Polar metabolites in blood plasma of adults with HIV on suppressive antiretroviral therapy who later rebounded after treatment interruption

Plasma was collected just before antiretroviral therapy was stopped from HIV-infected adults whose virus had been kept suppressed by treatment. These individuals were non-controllers, meaning their virus rebounded after treatment interruption, unlike rare post-treatment controllers who keep the virus suppressed off therapy. Polar metabolites were extracted with cold methanol and measured by hydrophilic-interaction liquid chromatography–mass spectrometry.

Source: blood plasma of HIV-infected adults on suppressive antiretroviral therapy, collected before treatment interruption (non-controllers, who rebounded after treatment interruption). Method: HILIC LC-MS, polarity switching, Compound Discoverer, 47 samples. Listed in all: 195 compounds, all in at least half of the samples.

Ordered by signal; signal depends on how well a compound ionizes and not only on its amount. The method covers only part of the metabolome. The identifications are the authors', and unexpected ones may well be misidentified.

Proline; Lactic acid; Creatinine; Glutamine; Carnitine; Betaine; Glycolic acid; Citric acid; Histidine; Creatine; Glutamic acid; Leucine; Tryptophan; Oleic acid; Valine; Palmitic acid; Phenylalanine; Stearic acid; Uric acid; Arginine; Threonine; Stachydrine; Tyrosine; Acetylcarnitine; Lysine; Isoleucine; Ornithine; Taurine; Citrulline; Alanine.
Methionine; Choline; 3-Methylhistidine; Pyroglutamic acid; Dimethylglycine; Pyruvic acid; 4-Hydroxyproline; Hypoxanthine; Glucose; Myristic acid; Gluconic acid; 3-Furoic acid; 16-Hydroxyhexadecanoic acid; 1,5-Anhydrosorbitol; Indoxyl sulfate; LPA 18:1; Linoleic acid; Testosterone sulfate; SM 34:1;O2; Acrylic acid; Trigonelline; Malic acid; cis-Aconitic acid; Serine; SDMA; 3-Hydroxybutyric acid; Pipecolic acid; N-Acetylornithine; 5-Hydroxyindoleacetic acid; Kynurenine.
Arachidonic acid; 4-Hydroxybenzaldehyde; Trimethylamine N-oxide; 2-Oxoglutaric acid; 2-Hydroxy-3-methylbutyric acid; Pseudouridine; CAR 3:0; Bilirubin; alpha-Linolenic acid; Mannose; Glycine; N6,N6,N6-Trimethyllysine; Glycylproline; Sarcosine; Lauric acid; Hippuric acid; Asparagine; 6-Methylquinoline; Cystine; 4-Hydroxyphenyllactic acid; Uridine; Caffeine; Methionine sulfoxide; Quinic acid; Crotonic acid; Docosahexaenoic acid; Ribonolactone; Ecgonine; Coumarin; S-Sulfocysteine.
Fructose; Methylimidazoleacetic acid; Indole-3-lactic acid; Glycoursodeoxycholic acid; Pentadecanoic acid; 9-Methyluric acid; 9-OxoODE; 5,5-Dimethylhydantoin; FA 20:3; Ergothioneine; Capric acid; Deoxycholic acid; Xanthine; 3-Methylcrotonylglycine; D-2-Hydroxyglutaric acid; Glucuronic acid; Skatole; Glyoxylic acid; p-Cresol; 4-Hydroxyindole; 7-Methylguanine; N-Acetylalanine; Ascorbic acid 2-sulfate; Guvacoline; N6-Acetyllysine; Docosapentaenoic acid; Glyceric acid; Mannitol; Arachidic acid; 1-Methylnicotinamide.
3-Aminoisobutyric acid; Indole-3-pyruvic acid; N2-Methylguanosine; 7-Methylxanthine; GABA; Hydroxyisocaproic acid; Stearidonic acid; Succinic acid; Phenol; Methyl indole-3-acetate; CAR 10:0; S-Methylcysteine; Citraconic acid; Cinnamic acid; Phenylacetylglutamine; Adrenic acid; 1,7-Dimethyluric acid; Cotinine; myo-Inositol; Isoquinoline; S1P; Aminoadipic acid; 3-Hydroxyanthranilic acid; delta-Tocopherol; Indole-3-acetic acid; Eicosapentaenoic acid; 2,4-Dihydroxybenzoic acid; Acetophenone; Ethylmalonic acid; CAR 6:0.
Glucaric acid; N-Acetylaspartic acid; Diaminopimelic acid; Ascorbic acid; Pantothenic acid; 4-Hydroxybutyric acid; Glycocholic acid; Aspartic acid; 3-Methylphenylacetic acid; Inosine; Orotic acid; Taurochenodeoxycholic acid; Imidazolelactic acid; Quinolinic acid; Paraxanthine; 2-Aminooctanoic acid; AMP; 4-Pyridoxic acid; Benzoic acid; Malonic acid; 3-Phosphoglyceric acid; Nicotinamide N-oxide; N-Acetylglutamic acid; Salicylic acid; 3-Methoxyphenylacetic acid; 2-Furoylglycine; 13,14-Dihydro-15-keto-PGA2; Dodecanedioic acid; 3-Hydroxypyridine; Allantoin.
Glycerol 3-phosphate; N-(2-Hydroxyphenyl)acetamide; Pseudoephedrine; ADP; 5-Acetyl-2,6-dimethyl-1,2,3,4-tetrahydropyridin-4-one; 2,2-Dimethylsuccinic acid; Shikimic acid; Adenosine; Vanillin; Pyridoxine; Sorbic acid; ATP; Argininosuccinic acid; Ribose 5-phosphate; Tenofovir.

The most intense signals are typical circulating metabolites: amino acids such as proline and glutamine, lactate, creatinine, carnitine and betaine. Diet- and lifestyle-derived compounds like stachydrine, trigonelline, caffeine and cotinine also appear, as does the antiretroviral drug tenofovir, consistent with sampling during therapy.